# Proteome of parental human OKF6/TERT1 immortalized oral keratinocytes (rows 1–376 of 4141)

OKF6/TERT1 cells are normal human oral keratinocytes immortalized by expression of telomerase reverse transcriptase; they are not transformed. This is the unexposed parental line, which served as the control in a study of keratinocytes exposed to shisha (waterpipe tobacco) extract for eight months. The cells were grown in keratinocyte serum-free medium supplemented with pituitary extract and EGF, then starved for a few hours before whole-cell lysis.

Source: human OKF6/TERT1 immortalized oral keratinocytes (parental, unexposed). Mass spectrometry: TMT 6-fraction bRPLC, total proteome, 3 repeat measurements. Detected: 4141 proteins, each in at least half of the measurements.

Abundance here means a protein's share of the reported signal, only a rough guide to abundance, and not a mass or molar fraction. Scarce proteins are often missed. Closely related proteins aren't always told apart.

symbol	protein	amount (%)
AHNAK	neuroblast differentiation-associated protein AHNAK isoform X2	1.5
MYH9	Myosin-9	0.95
KRT5	Keratin, type II cytoskeletal 5	0.65
FLNA	Filamin-A	0.64
ANXA2	Annexin A2	0.58
VIM	Vimentin	0.55
TLN1	Talin-1	0.5
DYNC1H1	Cytoplasmic dynein 1 heavy chain 1	0.49
FASN	Fatty acid synthase	0.47
LAMA3	laminin subunit alpha-3 isoform X1	0.47
GAPDH	Glyceraldehyde-3-phosphate dehydrogenase	0.42
HSP90B1	Endoplasmin	0.38
ENO1	Alpha-enolase	0.38
EEF2	Elongation factor 2	0.37
SPTAN1	spectrin alpha chain, non-erythrocytic 1 isoform X6	0.35
LAMC2	Laminin subunit gamma-2	0.34
KRT14	Keratin, type I cytoskeletal 14	0.33
HSPA8	Heat shock cognate 71 kDa protein	0.33
HSPA5	Endoplasmic reticulum chaperone BiP	0.32
VCL	Vinculin	0.31
MSN	moesin isoform X1	0.31
SFN	14-3-3 protein sigma	0.31
NCL	Nucleolin	0.3
SPTBN1	spectrin beta chain, non-erythrocytic 1 isoform X2	0.29
P4HB	Protein disulfide-isomerase	0.29
CLTC	clathrin heavy chain 1 isoform X1	0.29
ACTN4	Alpha-actinin-4	0.29
MAP4	microtubule-associated protein 4 isoform X5	0.28
ACTG1	Actin, cytoplasmic 2	0.28
PRKDC	DNA-dependent protein kinase catalytic subunit	0.27
PDIA3	Protein disulfide-isomerase A3	0.27
HSP90AA1	Heat shock protein HSP 90-alpha	0.27
KRT19	Keratin, type I cytoskeletal 19	0.27
DSP	Desmoplakin	0.26
VCP	Transitional endoplasmic reticulum ATPase	0.26
ATP5F1A	ATP synthase F(1) complex subunit alpha, mitochondrial	0.26
ACLY	ATP-citrate synthase	0.26
LAMB3	Laminin subunit beta-3	0.25
LDHA	L-lactate dehydrogenase A chain	0.24
MX1	Interferon-induced GTP-binding protein Mx1	0.24
TKT	Transketolase	0.24
STIP1	Stress-induced-phosphoprotein 1	0.24
ALDOA	Fructose-bisphosphate aldolase A	0.24
NPM1	Nucleophosmin	0.24
PGK1	Phosphoglycerate kinase 1	0.23
KRT18	Keratin, type I cytoskeletal 18	0.23
HSP90AB1	Heat shock protein HSP 90-beta	0.23
IQGAP1	Ras GTPase-activating-like protein IQGAP1	0.23
ALDH1A3	Retinaldehyde dehydrogenase 3	0.23
HSPA9	Stress-70 protein, mitochondrial	0.22
HNRNPU	Heterogeneous nuclear ribonucleoprotein U	0.22
HSPA4	Heat shock 70 kDa protein 4	0.22
ANXA1	annexin A1 isoform X1	0.21
ACTN1	Alpha-actinin-1	0.21
EEF1A1	Elongation factor 1-alpha 1	0.21
PDIA4	Protein disulfide-isomerase A4	0.21
MYOF	myoferlin isoform X1	0.2
HSPD1	60 kDa heat shock protein, mitochondrial	0.2
MYO1B	Unconventional myosin-Ib	0.2
TPI1	Triosephosphate isomerase	0.2
CALR	Calreticulin	0.2
ATP1A1	Sodium/potassium-transporting ATPase subunit alpha-1	0.2
ANXA5	Annexin A5	0.2
CCT8	T-complex protein 1 subunit theta	0.19
PFN1	Profilin-1	0.19
UBA1	ubiquitin-like modifier-activating enzyme 1 isoform X1	0.19
RPL4	Large ribosomal subunit protein uL4	0.19
KRT8	Keratin, type II cytoskeletal 8	0.19
CKAP4	Cytoskeleton-associated protein 4	0.19
KRT17	Keratin, type I cytoskeletal 17	0.19
PYGL	Glycogen phosphorylase, liver form	0.18
LRPPRC	Leucine-rich PPR motif-containing protein, mitochondrial	0.18
HNRNPA2B1	Heterogeneous nuclear ribonucleoproteins A2/B1	0.18
S100A2	Protein S100-A2	0.18
RPL3	Large ribosomal subunit protein uL3	0.18
LDHB	L-lactate dehydrogenase B chain	0.18
GSN	Gelsolin	0.18
CANX	calnexin isoform X2	0.18
RPS3	Small ribosomal subunit protein uS3	0.18
CAND1	Cullin-associated NEDD8-dissociated protein 1	0.17
HNRNPM	Heterogeneous nuclear ribonucleoprotein M	0.17
H4C1	Histone H4	0.17
CCT5	T-complex protein 1 subunit epsilon	0.17
EIF3A	Eukaryotic translation initiation factor 3 subunit A	0.17
LGALS1	Galectin-1	0.17
EPRS1	Bifunctional glutamate/proline--tRNA ligase	0.17
AHNAK2	Protein AHNAK2	0.17
HDLBP	Vigilin	0.17
RPL6	Large ribosomal subunit protein eL6	0.17
RPS3A	Small ribosomal subunit protein eS1	0.16
ANXA3	Annexin A3	0.16
GPI	glucose-6-phosphate isomerase isoform X1	0.16
PPIB	Peptidyl-prolyl cis-trans isomerase B	0.16
RPN1	Dolichyl-diphosphooligosaccharide--protein glycosyltransferase subunit 1	0.16
RPS4X	Small ribosomal subunit protein eS4, X isoform	0.16
FSCN1	Fascin	0.15
EIF4G1	Eukaryotic translation initiation factor 4 gamma 1	0.15
TARS1	Threonine--tRNA ligase 1, cytoplasmic	0.15
SERPINB5	Serpin B5	0.15
GCN1	Stalled ribosome sensor GCN1	0.15
MVP	Major vault protein	0.15
YWHAZ	14-3-3 protein zeta/delta	0.15
RPS2	Small ribosomal subunit protein uS5	0.15
COPA	Coatomer subunit alpha	0.15
MDH2	Malate dehydrogenase, mitochondrial	0.15
IARS1	Isoleucine--tRNA ligase, cytoplasmic	0.15
CCT4	T-complex protein 1 subunit delta	0.15
CCT3	T-complex protein 1 subunit gamma	0.14
ATP5F1B	ATP synthase F(1) complex subunit beta, mitochondrial	0.14
HSPA1B	heat shock 70 kDa protein 1B	0.14
TRIM28	Transcription intermediary factor 1-beta	0.14
SOD2	Superoxide dismutase [Mn], mitochondrial	0.14
EEF1G	Elongation factor 1-gamma	0.14
XRCC5	X-ray repair cross-complementing protein 5	0.14
SEPTIN9	Septin-9	0.14
PGD	6-phosphogluconate dehydrogenase, decarboxylating	0.14
XRCC6	X-ray repair cross-complementing protein 6	0.14
RPS9	Small ribosomal subunit protein uS4	0.14
CAST	Calpastatin	0.14
HK1	hexokinase-1 isoform a	0.14
YWHAE	14-3-3 protein epsilon	0.13
HYOU1	hypoxia up-regulated protein 1 isoform X1	0.13
CTTN	Src substrate cortactin	0.13
SND1	Staphylococcal nuclease domain-containing protein 1	0.13
CCT2	T-complex protein 1 subunit beta	0.13
RPL5	Large ribosomal subunit protein uL18	0.13
HADHA	Trifunctional enzyme subunit alpha, mitochondrial	0.13
PFKP	ATP-dependent 6-phosphofructokinase, platelet type isoform X1	0.13
SQOR	Sulfide:quinone oxidoreductase, mitochondrial	0.13
KRT6A	Keratin, type II cytoskeletal 6A	0.13
ATP2A2	Sarcoplasmic/endoplasmic reticulum calcium ATPase 2	0.13
PDCD6IP	Programmed cell death 6-interacting protein	0.13
PARP1	Poly [ADP-ribose] polymerase 1	0.13
TAGLN2	Transgelin-2	0.13
CCT7	T-complex protein 1 subunit eta	0.13
GANAB	Neutral alpha-glucosidase AB	0.13
PLS3	Plastin-3	0.13
THBS1	Thrombospondin-1	0.13
RPS10	Small ribosomal subunit protein eS10	0.12
RPL13A	Large ribosomal subunit protein uL13	0.12
IDH1	Isocitrate dehydrogenase [NADP] cytoplasmic	0.12
SERPINB2	Plasminogen activator inhibitor 2	0.12
TALDO1	Transaldolase	0.12
DHX9	ATP-dependent RNA helicase A	0.12
KTN1	Kinectin	0.12
BCAP31	B-cell receptor-associated protein 31	0.12
GSTO1	Glutathione S-transferase omega-1	0.12
VDAC1	Non-selective voltage-gated ion channel VDAC1	0.12
TUFM	Elongation factor Tu, mitochondrial	0.12
ITGB1	Integrin beta-1	0.12
HNRNPA1	Heterogeneous nuclear ribonucleoprotein A1	0.12
GOT2	Aspartate aminotransferase, mitochondrial	0.12
RRBP1	Ribosome-binding protein 1	0.12
MTHFD1	C-1-tetrahydrofolate synthase, cytoplasmic	0.12
AHCY	Adenosylhomocysteinase	0.12
TCP1	T-complex protein 1 subunit alpha	0.12
EIF5A	Eukaryotic translation initiation factor 5A-1	0.12
SERPINH1	Serpin H1	0.11
ITGB4	integrin beta-4 isoform X3	0.11
LMNB1	Lamin-B1	0.11
RACK1	Small ribosomal subunit protein RACK1	0.11
PRDX1	Peroxiredoxin-1	0.11
RARS1	Arginine--tRNA ligase, cytoplasmic	0.11
HMGCS1	Hydroxymethylglutaryl-CoA synthase, cytoplasmic	0.11
CFL1	Cofilin-1	0.11
SFPQ	Splicing factor, proline- and glutamine-rich	0.11
CTNNA1	Catenin alpha-1	0.11
FKBP4	Peptidyl-prolyl cis-trans isomerase FKBP4	0.11
RPS11	Small ribosomal subunit protein uS17	0.11
CAPN2	Calpain-2 catalytic subunit	0.11
TPM3	Tropomyosin alpha-3 chain	0.11
PA2G4	Proliferation-associated protein 2G4	0.11
PHB2	Prohibitin-2	0.11
TCOF1	treacle protein isoform X1	0.11
WDR1	WD repeat-containing protein 1	0.11
LMNB2	Lamin-B2	0.11
PSME1	Proteasome activator complex subunit 1	0.11
FN1	Fibronectin	0.11
ALDH7A1	Alpha-aminoadipic semialdehyde dehydrogenase	0.1
ILF3	Interleukin enhancer-binding factor 3	0.1
RPS19	Small ribosomal subunit protein eS19	0.1
SNRNP200	U5 small nuclear ribonucleoprotein 200 kDa helicase	0.1
CCT6A	T-complex protein 1 subunit zeta	0.1
MATR3	Matrin-3	0.1
HNRNPC	Heterogeneous nuclear ribonucleoproteins C1/C2	0.1
MACROH2A1	Core histone macro-H2A.1	0.1
RPL17-C18orf32	RPL17-C18orf32 protein isoform 1	0.1
RPL13	Large ribosomal subunit protein eL13	0.1
GART	Trifunctional purine biosynthetic protein adenosine-3	0.1
G6PD	Glucose-6-phosphate 1-dehydrogenase	0.1
PGAM1	Phosphoglycerate mutase 1	0.1
DARS1	Aspartate--tRNA ligase, cytoplasmic	0.1
PSMD2	26S proteasome non-ATPase regulatory subunit 2	0.1
RPL7A	Large ribosomal subunit protein eL8	0.1
RPS8	Small ribosomal subunit protein eS8	0.098
EZR	Ezrin	0.097
FH	Fumarate hydratase, mitochondrial	0.097
KARS1	Lysine--tRNA ligase	0.097
SLC3A2	Amino acid transporter heavy chain SLC3A2	0.096
PPP2R1A	Serine/threonine-protein phosphatase 2A 65 kDa regulatory subunit A alpha isoform	0.096
CSE1L	Exportin-2	0.096
HSPB1	Heat shock protein beta-1	0.095
COL17A1	Collagen alpha-1(XVII) chain	0.095
LAP3	Cytosol aminopeptidase	0.095
COLGALT1	Procollagen galactosyltransferase 1	0.095
RPL18A	Large ribosomal subunit protein eL20	0.094
RUVBL1	RuvB-like 1	0.094
MYL12A	Myosin regulatory light chain 12A	0.094
CS	Citrate synthase, mitochondrial	0.094
PRDX6	Peroxiredoxin-6	0.093
YARS1	Tyrosine--tRNA ligase, cytoplasmic	0.093
RPS7	Small ribosomal subunit protein eS7	0.093
CAVIN1	Caveolae-associated protein 1	0.093
RPS16	Small ribosomal subunit protein uS9	0.092
GARS1	Glycine--tRNA ligase	0.092
PARK7	Parkinson disease protein 7	0.092
PABPC1	Polyadenylate-binding protein 1	0.092
RPLP0	Large ribosomal subunit protein uL10	0.09
ARCN1	Coatomer subunit delta	0.09
RPL8	Large ribosomal subunit protein uL2	0.09
MDH1	Malate dehydrogenase, cytoplasmic	0.09
VDAC2	Non-selective voltage-gated ion channel VDAC2	0.09
SSB	Lupus La protein	0.089
COPB1	Coatomer subunit beta	0.089
HNRNPA3	Heterogeneous nuclear ribonucleoprotein A3	0.089
EIF3C	Eukaryotic translation initiation factor 3 subunit C	0.089
VARS1	Valine--tRNA ligase	0.089
ANXA4	Annexin A4	0.089
PRPF8	Pre-mRNA-processing-splicing factor 8	0.089
RPL10A	Large ribosomal subunit protein uL1	0.089
RPS6	Small ribosomal subunit protein eS6	0.088
ACO2	Aconitate hydratase, mitochondrial	0.088
RPL23A	Large ribosomal subunit protein uL23	0.088
NAA15	N-alpha-acetyltransferase 15, NatA auxiliary subunit	0.088
STMN1	Stathmin	0.087
CKAP5	Cytoskeleton-associated protein 5	0.087
CAV1	Caveolin-1	0.087
RPS13	Small ribosomal subunit protein uS15	0.087
UBA6	Ubiquitin-like modifier-activating enzyme 6	0.087
RPL32	Large ribosomal subunit protein eL32	0.087
PLOD2	Procollagen-lysine,2-oxoglutarate 5-dioxygenase 2	0.087
PSMA1	Proteasome subunit alpha type-1	0.086
RPL10	Large ribosomal subunit protein uL16	0.086
MACF1	microtubule-actin cross-linking factor 1 isoform X17	0.086
TPR	Nucleoprotein TPR	0.086
RPL24	Large ribosomal subunit protein eL24	0.085
GSPT1	Eukaryotic peptide chain release factor GTP-binding subunit ERF3A	0.085
LTA4H	Leukotriene A-4 hydrolase	0.085
KIF5B	Kinesin-1 heavy chain	0.084
EIF4A1	Eukaryotic initiation factor 4A-I	0.084
DDB1	DNA damage-binding protein 1	0.084
COPB2	Coatomer subunit beta'	0.083
S100A6	Protein S100-A6	0.083
TGM2	Protein-glutamine gamma-glutamyltransferase 2	0.083
ADH5	Alcohol dehydrogenase class-3	0.082
GLUD1	Glutamate dehydrogenase 1, mitochondrial	0.082
MYL6	Myosin light polypeptide 6	0.082
EIF5B	Eukaryotic translation initiation factor 5B	0.082
S100A11	Protein S100-A11	0.082
KPNB1	Importin subunit beta-1	0.082
RPL12	Large ribosomal subunit protein uL11	0.082
RPL19	Large ribosomal subunit protein eL19	0.081
NPEPPS	Puromycin-sensitive aminopeptidase	0.081
PSMC1	26S proteasome regulatory subunit 4	0.081
DDX3X	ATP-dependent RNA helicase DDX3X	0.081
PYGB	Glycogen phosphorylase, brain form	0.081
ABCE1	ATP-binding cassette sub-family E member 1	0.081
PCNA	Proliferating cell nuclear antigen	0.08
HNRNPL	Heterogeneous nuclear ribonucleoprotein L	0.08
PSAP	Prosaposin	0.08
ST13	Hsc70-interacting protein	0.08
RPL21	Large ribosomal subunit protein eL21	0.08
RAN	GTP-binding nuclear protein Ran isoform X1	0.079
ATIC	Bifunctional purine biosynthesis protein ATIC	0.079
PSMD1	26S proteasome non-ATPase regulatory subunit 1	0.079
PSMD13	26S proteasome non-ATPase regulatory subunit 13	0.079
SLC25A24	Mitochondrial adenyl nucleotide antiporter SLC25A24	0.079
PRKCSH	glucosidase 2 subunit beta isoform 3 precursor	0.079
GLO1	Lactoylglutathione lyase	0.078
BZW1	eIF5-mimic protein 2	0.078
CLIC1	Chloride intracellular channel protein 1	0.078
NAMPT	Nicotinamide phosphoribosyltransferase	0.078
PRDX2	Peroxiredoxin-2	0.078
DDX1	ATP-dependent RNA helicase DDX1	0.077
SUPT16H	FACT complex subunit SPT16	0.077
EEA1	early endosome antigen 1 isoform X1	0.077
RUVBL2	RuvB-like 2	0.077
MX2	Interferon-induced GTP-binding protein Mx2	0.077
ACTR3	Actin-related protein 3	0.077
OAS3	2'-5'-oligoadenylate synthase 3 isoform X1	0.077
FAT1	protocadherin Fat 1 isoform X1	0.077
MYH10	myosin-10 isoform X7	0.077
HEXB	Beta-hexosaminidase subunit beta	0.077
NONO	Non-POU domain-containing octamer-binding protein	0.076
RPL11	Large ribosomal subunit protein uL5	0.076
CD44	CD44 antigen isoform X1	0.076
PSMC2	26S proteasome regulatory subunit 7	0.076
HARS1	Histidine--tRNA ligase, cytoplasmic	0.076
DDX17	probable ATP-dependent RNA helicase DDX17 isoform 3	0.076
DIAPH1	Protein diaphanous homolog 1	0.076
RPL35A	Large ribosomal subunit protein eL33	0.076
HSD17B4	Peroxisomal multifunctional enzyme type 2	0.075
RPL7	Large ribosomal subunit protein uL30	0.075
PSMA4	Proteasome subunit alpha type-4	0.075
NME2	Nucleoside diphosphate kinase B	0.075
CAPG	Macrophage-capping protein	0.075
RPL34	Large ribosomal subunit protein eL34	0.075
CAPZB	F-actin-capping protein subunit beta	0.075
EIF4B	eukaryotic translation initiation factor 4B isoform 1	0.075
CSDE1	Cold shock domain-containing protein E1	0.075
RPL15	Large ribosomal subunit protein eL15	0.075
RPS18	Small ribosomal subunit protein uS13	0.074
PSMA7	Proteasome subunit alpha type-7	0.074
CAD	Multifunctional protein CAD	0.074
SEC31A	Protein transport protein Sec31A	0.074
DDX5	probable ATP-dependent RNA helicase DDX5 isoform b	0.074
YWHAG	14-3-3 protein gamma	0.074
IPO5	Importin-5	0.073
ARHGAP1	Rho GTPase-activating protein 1	0.072
P4HA1	Prolyl 4-hydroxylase subunit alpha-1	0.072
RPSA	Small ribosomal subunit protein uS2	0.072
TNKS1BP1	182 kDa tankyrase-1-binding protein	0.072
RNF213	E3 ubiquitin-protein ligase RNF213	0.072
AARS1	Alanine--tRNA ligase, cytoplasmic	0.072
FAM129B	niban-like protein 1 isoform X2	0.072
ACO1	Cytoplasmic aconitate hydratase	0.072
ITGA6	Integrin alpha-6	0.072
VAPA	Vesicle-associated membrane protein-associated protein A	0.071
NUDC	nuclear migration protein nudC isoform X1	0.071
SARS	serine--tRNA ligase, cytoplasmic isoform X1	0.071
PAICS	Bifunctional phosphoribosylaminoimidazole carboxylase/phosphoribosylaminoimidazole succinocarboxamide synthetase	0.071
MAT2A	S-adenosylmethionine synthase isoform type-2	0.071
RIGI	Antiviral innate immune response receptor RIG-I	0.071
EIF4H	Eukaryotic translation initiation factor 4H	0.071
H1-5	Histone H1.5	0.07
SLC25A3	Solute carrier family 25 member 3	0.07
GDI2	Rab GDP dissociation inhibitor beta	0.07
CALM2	Calmodulin-2	0.07
UBR4	E3 ubiquitin-protein ligase UBR4 isoform X1	0.07
REEP5	Receptor expression-enhancing protein 5	0.07
PSMD3	26S proteasome non-ATPase regulatory subunit 3	0.069
SERPINB1	Leukocyte elastase inhibitor	0.069
EFTUD2	116 kDa U5 small nuclear ribonucleoprotein component	0.069
EIF3L	Eukaryotic translation initiation factor 3 subunit L	0.069
CKMT1A	Creatine kinase U-type, mitochondrial	0.069
DLD	Dihydrolipoyl dehydrogenase, mitochondrial	0.069
PLIN3	Perilipin-3	0.068
HMGA1	High mobility group protein HMG-I/HMG-Y	0.068
CORO1C	Coronin-1C	0.068
EIF3B	Eukaryotic translation initiation factor 3 subunit B	0.068
RPS24	Small ribosomal subunit protein eS24	0.068
COTL1	Coactosin-like protein	0.067
CDC37	Hsp90 co-chaperone Cdc37	0.067
SF3B2	Splicing factor 3B subunit 2	0.067
RECQL	ATP-dependent DNA helicase Q1	0.067
PSME2	Proteasome activator complex subunit 2	0.067
FARSB	Phenylalanine--tRNA ligase beta subunit	0.067
H2BC13	Histone H2B type 1-L	0.067
UGP2	UTP--glucose-1-phosphate uridylyltransferase	0.066
DCTN1	Dynactin subunit 1	0.066
LARS1	Leucine--tRNA ligase, cytoplasmic	0.066
RAB11B	Ras-related protein Rab-11B	0.066
IFIT1	Antiviral innate immune response effector IFIT1	0.066
RPL14	Large ribosomal subunit protein eL14	0.065
NQO1	NAD(P)H dehydrogenase [quinone] 1	0.065
VPS35	Vacuolar protein sorting-associated protein 35	0.065
PPA1	Inorganic pyrophosphatase	0.065
ADAR	double-stranded RNA-specific adenosine deaminase isoform X1	0.064
PTBP1	polypyrimidine tract-binding protein 1 isoform X1	0.064
PSMA3	Proteasome subunit alpha type-3	0.064
UGGT1	UDP-glucose:glycoprotein glucosyltransferase 1	0.064
TXNDC5	Thioredoxin domain-containing protein 5	0.064
SRPRA	Signal recognition particle receptor subunit alpha	0.064
SHMT2	Serine hydroxymethyltransferase, mitochondrial	0.064
PRPF19	Pre-mRNA-processing factor 19	0.064
RTCB	RNA-splicing ligase RtcB homolog	0.064

The basal keratinocyte keratins KRT5 and KRT14 rank near the top, along with the three chains of laminin-332 (LAMA3, LAMB3, LAMC2), desmoplakin and 14-3-3 sigma, all typical of basal epithelial cells. The simple-epithelium keratins KRT18 and KRT19 and vimentin are also prominent, as is often seen in cultured keratinocytes. The interferon-induced GTPase MX1 is among the more abundant proteins and ISG15 is also detected, pointing to ongoing type I interferon signalling in these cells. Values are each protein's share of the total measured intensity, not absolute amounts. The three replicates are repeat runs of one sample, not independent cultures.